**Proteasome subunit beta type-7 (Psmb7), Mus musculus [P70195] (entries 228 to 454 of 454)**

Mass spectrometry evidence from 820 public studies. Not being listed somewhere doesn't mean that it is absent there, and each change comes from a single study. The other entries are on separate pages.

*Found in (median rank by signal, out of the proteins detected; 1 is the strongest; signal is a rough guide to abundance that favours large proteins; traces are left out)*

reticulocytes: no. 820 of 2000 (1 study)
T-cell blasts: no. 1200 of 4100 (1 study)
induced regulatory T cells: no. 1100 of 3800 (1 study)
neural stem cells: no. 1200 of 4000 (3 studies, 530 to 4100)
heart infarct border zone: no. 990 of 2900 (1 study)
bone marrow pro/pre-B cells: no. 1200 of 4200 (1 study)
Hoxb8-derived neutrophils: no. 1200 of 3900 (1 study)
podocytes: no. 1400 of 5500 (2 studies, 1100 to 1600)
astrocytes: no. 1500 of 6800 (2 studies, 1100 to 2000)
brain: no. 1200 of 4400 (45 studies, middle half 850 to 1500)
mast cells: no. 1500 of 6600 (1 study)
hippocampus: no. 1200 of 4300 (42 studies, middle half 970 to 1500)
ear dermis: no. 830 of 2000 (1 study)
brain endothelial cells: no. 1200 of 4300 (5 studies, 920 to 2400)
prefrontal cortex: no. 1400 of 5600 (4 studies, 1100 to 1800)
Paneth cells (Mus musculus with Salmonella enterica): no. 1300 of 4600 (1 study)
heart: no. 1200 of 3700 (30 studies, middle half 920 to 1500)
Th2 cells: no. 1600 of 7200 (2 studies, 1100 to 2200)
hypothalamus: no. 1200 of 3900 (9 studies, middle half 920 to 1600)
activated T cells: no. 930 of 2300 (1 study)
bone marrow-derived dendritic cells (Mus musculus with Murine coronavirus): no. 990 of 2600 (1 study)
MII oocytes: no. 1400 of 5200 (3 studies, 1200 to 2600)
spleen B cells: no. 1500 of 5900 (2 studies, 1300 to 1800)
colon: no. 1100 of 3300 (12 studies, middle half 1000 to 1400)
tibialis anterior muscle: no. 890 of 2000 (3 studies, 520 to 1500)
urine: no. 720 of 1300 (2 studies, 240 to 1200)
CT26 cells: no. 920 of 2100 (1 study)
marginal zone B cells: no. 1400 of 4900 (1 study)
splenic marginal zone B cells: no. 1400 of 4900 (1 study)
lung tumor: no. 1400 of 5000 (2 studies, 1000 to 1800)
renal proximal tubule cells: no. 920 of 2000 (1 study)
ileum: no. 1600 of 6100 (1 study)
motor cortex: no. 940 of 2100 (1 study)
EpH4 cells: no. 890 of 1800 (1 study)
spleen T cells: no. 1200 of 3300 (1 study)
cardiomyocytes: no. 1300 of 3400 (4 studies, 420 to 1900)
cerebrospinal fluid: no. 980 of 2000 (2 studies, 640 to 1300)
NCU10K cells: no. 1300 of 3600 (1 study)
nucleus accumbens: no. 1300 of 3600 (2 studies, 880 to 1800)
colonic mucus: no. 870 of 1500 (1 study)
quadriceps muscle: no. 1300 of 3100 (3 studies, 960 to 2900)
Paneth cells: no. 1500 of 4600 (1 study)
2-cell embryo: no. 1100 of 2200 (1 study)
glomerulus: no. 1500 of 4200 (5 studies, 700 to 1800)
hepatocytes: no. 1400 of 3900 (5 studies, 440 to 1900)
corpus callosum: no. 1600 of 5100 (2 studies, 1000 to 2200)
lymph node fibroblastic reticular cells: no. 1200 of 2800 (1 study)
forebrain: no. 1600 of 4700 (2 studies, 1100 to 2000)
cardiac outflow tract: no. 1800 of 6200 (1 study)
tail tendon: no. 1100 of 2300 (1 study)
ventral tegmental area: no. 1300 of 3200 (1 study)
hippocampal CA pyramidal cell layer: no. 1400 of 3800 (1 study)
cerebral microvessels: no. 1100 of 2300 (1 study)
morula: no. 1600 of 4300 (2 studies, 710 to 2400)
Pfa1 embryonic fibroblasts: no. 1100 of 1900 (1 study)
pancreatic ductal adenocarcinoma xenograft (Homo sapiens with Mus musculus): no. 1300 of 2800 (1 study)
lacrimal gland: no. 930 of 1500 (1 study)
hippocampal slice culture: no. 1000 of 1800 (1 study)
spinal cord: no. 1400 of 3400 (4 studies, 710 to 2000)
TtT/GF cells: no. 1100 of 2000 (1 study)
late 2-cell embryo: no. 1800 of 5200 (2 studies, 1100 to 2500)
Purkinje cells: no. 1300 of 2600 (1 study)
spinal cord stem cell cultures: no. 1800 of 4900 (1 study)
bone marrow-derived dendritic cells: no. 1400 of 2900 (2 studies, 1100 to 1600)
lung adenocarcinoma cells: no. 1900 of 5500 (1 study)
neural retina: no. 2100 of 6200 (2 studies, 850 to 3300)
cortical thymic epithelial cells: no. 1400 of 2900 (1 study)
small intestine epithelium: no. 1700 of 4200 (2 studies, 1200 to 2300)
cochlea: no. 1000 of 1500 (1 study)
late 1-cell embryo: no. 1900 of 5200 (2 studies, 1100 to 2800)
8-cell embryo: no. 1700 of 3900 (2 studies, 990 to 2400)
blood myeloid cells: no. 2100 of 6000 (1 study)
ML-1 cells: no. 2300 of 7000 (1 study)
kidney cortex: no. 1100 of 1700 (1 study)
aortic root: no. 1400 of 2400 (1 study)
mixed forebrain culture: no. 1600 of 3300 (1 study)
colon epithelial cells: no. 2000 of 4700 (5 studies, 940 to 2500)
mesangial cells: no. 1700 of 3500 (1 study)
4-cell embryo: no. 1700 of 3600 (2 studies, 1100 to 2400)
3T3-L1 adipocytes: no. 1600 of 3000 (1 study)
lung tumor-derived cells: no. 1300 of 1800 (1 study)
primary hepatocytes: no. 2100 of 4900 (2 studies, 1000 to 3200)
MH22a cells: no. 2400 of 6300 (1 study)
MIN6 cells: no. 2300 of 5600 (2 studies, 1400 to 3200)
naive CD4+ T cells: no. 1800 of 3500 (2 studies, 1200 to 2400)
full-grown oocytes: no. 1700 of 3200 (2 studies, 1300 to 2200)
alveolar type 2 cells: no. 1900 of 3700 (1 study)
1-cell embryo: no. 1600 of 2500 (1 study)
liver endothelial cells: no. 2200 of 4100 (1 study)
gastric epithelial cells: no. 2400 of 4400 (1 study)
glomerular endothelial cells: no. 2300 of 4000 (1 study)
colon (Mus musculus with Citrobacter rodentium): no. 2600 of 4700 (1 study)
mini-oocytes: no. 3200 of 6000 (1 study)
colon epithelium (Mus musculus with Citrobacter rodentium): no. 4300 of 6300 (1 study)
hippocampal graft (Homo sapiens with Mus musculus): no. 5000 of 7600 (1 study)

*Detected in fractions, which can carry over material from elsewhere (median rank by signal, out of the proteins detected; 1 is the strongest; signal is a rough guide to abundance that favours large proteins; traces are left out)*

SCLC cells, extracellular vesicles: no. 66 of 2300 (1 study)
mesothelial cells, cytosol: no. 120 of 4200 (1 study)
small intestinal epithelial cells, cytosol: no. 130 of 4900 (1 study)
cortical cultures, culture medium (Mus musculus with Human alphaherpesvirus 1): no. 140 of 2600 (1 study)
cortical cultures, culture medium: no. 150 of 2500 (1 study)
macrophages, ribosomes: no. 120 of 1400 (1 study)
brain microvessels, microvascular fragments: no. 360 of 9100 (1 study)
bronchoalveolar lavage fluid, extracellular vesicles: no. 74 of 330 (1 study)
stem cells, chromatin: no. 270 of 4300 (1 study)
gonadal white adipocytes, culture medium: no. 350 of 6900 (1 study)
neocortex, 80S ribosomes: no. 220 of 2200 (1 study)
forebrain, ribosome-enriched fraction: no. 97 of 400 (1 study)
C2C12 cells, nucleus: no. 390 of 5800 (1 study)
MC38 cells, culture medium: no. 220 of 1800 (1 study)
cytotoxic T cells, culture medium: no. 180 of 1000 (1 study)
C2C12 myotubes, culture medium: no. 200 of 1200 (1 study)
astrocytes, culture medium: no. 340 of 3400 (1 study)
embryonic tissues, ribosomes: no. 140 of 570 (1 study)
bone marrow neutrophils, neutrophil extracellular traps (Mus musculus with SFTS virus): no. 390 of 4200 (1 study)
bone marrow neutrophils, neutrophil extracellular traps: no. 420 of 4600 (1 study)
cancer-associated fibroblasts, culture medium: no. 360 of 3400 (1 study)
hepatic stellate cells, cytosol: no. 350 of 3100 (1 study)
brain endothelial cells, extracellular vesicles: no. 440 of 4900 (1 study)
bone marrow-derived macrophages, culture medium: no. 220 of 1200 (1 study)
bone marrow c-Kit+ cells, culture medium: no. 210 of 1000 (1 study)
cortical neuron soma, soma: no. 530 of 5800 (1 study)
lung, extracellular vesicles: no. 360 of 2600 (1 study)
pancreas, soluble fraction: no. 470 of 4000 (1 study)
cortical neuron neurites, neurites: no. 500 of 4500 (1 study)
neocortex, polysomes: no. 360 of 2000 (1 study)
hippocampus, cytosol: no. 730 of 7800 (1 study)
adipocytes, extracellular vesicles: no. 280 of 1000 (1 study)
embryonic fibroblasts, chromatin gradient fraction 2: no. 380 of 1900 (1 study)
MC3T3-E1 cells, matrix vesicles: no. 350 of 1600 (1 study)
liver, membranes: no. 520 of 3500 (1 study)
embryonic stem cells, cytosol: no. 510 of 3300 (1 study)
small intestinal epithelial cells, membranes: no. 720 of 6400 (1 study)
cerebral cortex, cytosol: no. 830 of 8200 (1 study)
bone marrow, cytoplasm: no. 780 of 7300 (1 study)
cortical neurons, membranes: no. 420 of 1900 (1 study)
hepatocytes, culture medium: no. 360 of 1400 (1 study)
skeletal muscle, cytosol: no. 380 of 1500 (1 study)
skeletal muscle, insoluble fraction: no. 420 of 1800 (1 study)
skeletal muscle, soluble fraction: no. 560 of 3100 (1 study)
embryonic fibroblasts, cytoplasm: no. 450 of 2000 (1 study)
brain, extracellular vesicles: no. 620 of 3700 (1 study)
retina photoreceptor segments, photoreceptor segments: no. 580 of 3000 (1 study)
embryonic stem cells, nucleus: no. 690 of 4200 (1 study)
9091 pancreatic cancer cells, culture medium: no. 570 of 2700 (1 study)
lung, nuclear extract: no. 940 of 7400 (1 study)
kidney, nuclear extract: no. 970 of 7200 (1 study)
C2C12 cells, cytoplasm: no. 960 of 6900 (1 study)
retina outer nuclear layer, outer nuclear layer: no. 660 of 3200 (1 study)
heart, membranes: no. 610 of 2700 (1 study)
brain endothelial cells, culture medium: no. 540 of 2000 (1 study)
liver, nuclear extract: no. 980 of 6500 (1 study)
T-cell blasts, exosomes: no. 680 of 3100 (1 study)
frontal cortex, synaptosomes: no. 660 of 3000 (1 study)
pancreatic cancer cells, culture medium: no. 700 of 2800 (1 study)
gastrocnemius muscle, soluble fraction: no. 920 of 4300 (1 study)
liver, cytoplasm: no. 1200 of 6600 (1 study)
cerebral cortex, synaptosomes: no. 1200 of 6400 (2 studies, 1000 to 1400)
primary hepatocytes, culture medium: no. 820 of 2900 (1 study)
hippocampus, synaptosomes: no. 1300 of 6400 (2 studies, 930 to 1600)
brain, synaptic vesicles: no. 890 of 3100 (1 study)
MH-S cells, extracellular vesicles: no. 1100 of 4300 (1 study)
retina, membranes: no. 1100 of 4200 (1 study)
embryonic fibroblasts, membranes: no. 1100 of 3700 (1 study)
striatum, synaptosomes: no. 1600 of 7800 (1 study)
inferior colliculus, synaptosome-enriched P2 fraction: no. 1300 of 4700 (1 study)
bone marrow, membranes: no. 2400 of 8900 (1 study)
cerebral cortex, synaptoneurosomes: no. 2400 of 8600 (1 study)

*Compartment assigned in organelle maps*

proteasome: kidney, liver, tibialis anterior muscle, E14TG2a cells

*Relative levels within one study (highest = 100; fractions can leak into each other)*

liver 100, brain 66, kidney 56
thymus 100, lung 72, spleen 59, kidney 48
skeletal muscle 100, heart 85, stomach 80, gonadal adipose tissue 77, down to spleen 30
fractions of neural stem cells: cytosol 100, whole 55, nucleus 19
fractions of 4T1 cells: 2800 g pellet 100, small extracellular vesicles 72, large extracellular vesicles 68, motile vesicles 46, down to blebbisomes 36

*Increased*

activated vs naive, in primary B cells from mouse lymph nodes: 2.4-fold (n=3)
LPS and IL-4 (24 h) vs naive, in CD19+ B cells sorted from lymph nodes of adult C57BL/6 mice: 1.5-fold (n=3)
anti-CD40 (40 h) vs naive, in B cells purified from lymph nodes of adult C57BL/6 mice: 1.5-fold (n=3)
anti-IgM (40 h) vs naive, in B cells purified from lymph nodes of adult C57BL/6 mice: 2.4-fold (n=3)
anti-IgM + anti-CD40 (40 h) vs naive, in B cells purified from lymph nodes of adult C57BL/6 mice: 2.4-fold (n=3)
anti-IgM + anti-CD40 + IL-4 (40 h) vs naive, in B cells purified from lymph nodes of adult C57BL/6 mice: 2.5-fold (n=3)
anti-IgM + IL-4 (40 h) vs naive, in B cells purified from lymph nodes of adult C57BL/6 mice: 2.1-fold (n=3)
CD3/CD28 stimulation for 48 h vs not stimulated, Foxk1 knockout, in CD8+ T cells from wild-type mice: 2.2-fold (n=4)
Cstb knockout vs wild type, in cerebellar synaptosomes of postnatal day 14 mice: 1.8-fold (n=5)
ZNG1 mutant vs wild type, both with Beng50, in cultured mouse cells with mutant ZNG1 vs cultured mouse cells with wild-type ZNG1: 1.5-fold (n=4)
transfected Kdo2-lipid A (1 ng/mL, 24 h) vs untreated, in immortalized bone-marrow-derived macrophages from mice: 2.8-fold (n=3)
NPLC0393 vs no NPLC0393, both with CCl4, in liver of male C57BL/6 mice: 1.5-fold (n=3)
IgE, IL-4 and IL-33 vs untreated, in cultured primary mouse mast cells: 1.5-fold (n=4)
day 21 vs day 7 of osteogenic differentiation, in matrix vesicles isolated from extracellular matrix of MC3T3-E1 mouse osteoblast cultures: 1.5-fold (n=3)
lean-mouse adipocyte EVs (ultracentrifugation) vs vehicle, in SILAC heavy-labelled mouse MIN6 insulinoma cells: 1.6-fold (n=4)
24 h activation with anti-CD3/CD28 vs resting, young mice, in naive CD4+ T cells purified from spleens of mice: 2.1-fold (n=3)
activated (CD11a-positive) vs control (CD11a-negative) CD4+ T cells, in wild-type mice, in flow-sorted splenic CD4+ T cells from Plasmodium chabaudi-infected mice at day 6 of infection: 1.8-fold (n=3)

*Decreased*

12 days after Trypanosoma brucei brucei infection vs before infection, in control Black mice, in blood plasma of C57BL/6 (Black) mice: 1.7-fold (n=3)
12 days after Trypanosoma brucei brucei infection vs before infection, in haptoglobin-knockout mice, in blood plasma of haptoglobin-knockout mice: 1.9-fold (n=3)
Lamp2a knockout vs wild type, in cortex and hippocampus of mouse brain: 1.5-fold (n=3)
12 weeks high-fat diet vs chow diet, in wild type, in brown adipose tissue of mice: 1.7-fold (n=4)
CD3/CD28 activation for 48 h vs non-stimulated, empty vector, in primary CD4+ T cells from mice transduced with an empty vector: 2-fold (n=4)
CYLD-deficient vs wild-type, day 3 of reprogramming, in mouse embryonic fibroblasts and early iPSC colonies during reprogramming with Yamanaka factors: 1.6-fold (n=3)
CYLD-deficient vs wild-type, day 4 of reprogramming, in mouse embryonic fibroblasts and early iPSC colonies during reprogramming with Yamanaka factors: 2.2-fold (n=3)
Coxiella burnetii infection vs uninfected, in extracellular vesicles from J774 mouse macrophage cultures: 2.5-fold
CCl4 vs olive oil control, in liver of male C57BL/6 mice: 1.3-fold (n=3)
osmotic stress (sucrose 450 mosm/L, 24 h) vs control medium, both mock transfected, in mouse embryonic fibroblast (MEF) cells: 1.8-fold (n=5)
osmotic stress (sucrose 450 mosm/L, 24 h) vs control medium, both Bpgm knockdown, in mouse embryonic fibroblast (MEF) cells: 1.5-fold (n=5)
valinomycin vs vehicle, in mouse NIH-3T3 fibroblasts: 6-fold (n=3)
valinomycin with oleic acid vs valinomycin alone, in mouse NIH-3T3 fibroblasts: quantified only in Valinomycin (n=3)
24 h 2D culture of primary hepatocytes vs whole liver, in primary hepatocytes isolated from liver of adult male C57BL/6NTac mice and 2D-cultured vs liver of adult male C57BL/6NTac mice: 1.6-fold (n=8)
Psmb7 knockout vs ROSA control knockout, untreated, in RAW264.7-Dox-Cas9 mouse macrophage cells with Cas9 induced by doxycycline: 2.1-fold (n=3)
Psmb7 knockout vs ROSA control knockout, both stimulated with LPS, in RAW264.7-Dox-Cas9 mouse macrophage cells with Cas9 induced by doxycycline: 2.1-fold (n=3)
smooth muscle-specific LRP1 knockout vs wild type, in superior mesenteric artery of 14-week-old mice: 1.7-fold (n=4)

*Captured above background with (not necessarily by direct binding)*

anti-EZH2 pull-down vs IgG control, in immunoprecipitates from the cytoplasmic fraction of mouse B16 melanoma cells: 2.1-fold (n=3)
FAM134B1/FAM134B2 complex pull-down vs uninduced control, in BiCAP GFP-trap pull-downs of FAM134B1-Venus fragment complexes from C2C12 myotubes: 2.7-fold (n=4)
RACK2 pull-down vs beads without RACK2, in pull-downs with avidin beads from mouse liver lysate: 52-fold (n=2)

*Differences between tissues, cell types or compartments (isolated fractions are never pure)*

MoVes vs large EVs, in extracellular vesicles from mouse 4T1 breast cancer cells: 1.7-fold lower (n=3)
brain capillary fraction vs whole brain lysate, in Mus musculus: 2.9-fold lower (n=4)
isolated brain endothelial cells vs full brain tissue, in Mus musculus: 2.3-fold lower (n=4)
GFP-positive interneurons vs GFP-negative cells, both sham, in Mus musculus: 1.6-fold lower (n=6)
dentate gyrus granule cells vs CA pyramidal cells, in Mus musculus: 1.6-fold higher (n=2)
liver vs brain, in Mus musculus: 1.5-fold higher (n=2)
pericentric heterochromatin vs whole nuclei, liver, in Mus musculus liver: 47-fold lower (n=3)
lung vs liver, ZT10, in Mus musculus nuclear extract: 2.3-fold lower (n=3)
mesangial cells vs endothelial cells, in Mus musculus: 1.8-fold higher (n=5)
nucleus vs whole cell input, in mouse neural stem cells: 2.9-fold lower (n=4)
nucleus vs cytosol, in mouse neural stem cells: 5.4-fold lower (n=4)
sorted mast cells vs total peritoneal exudate cells, in Mus musculus: 2.5-fold higher (n=6)
podocytes vs endothelial cells, in Mus musculus: 1.9-fold higher (n=5)
epithelial cell-enriched fraction vs whole jejunum tissue, in Mus musculus: 1.6-fold lower (n=9)
TIS vs parental cell lysate, in Mus musculus T-cell blasts: 2.3-fold lower (n=3)
exosomes vs parental cell lysate, in Mus musculus T-cell blasts: 4.6-fold higher (n=3)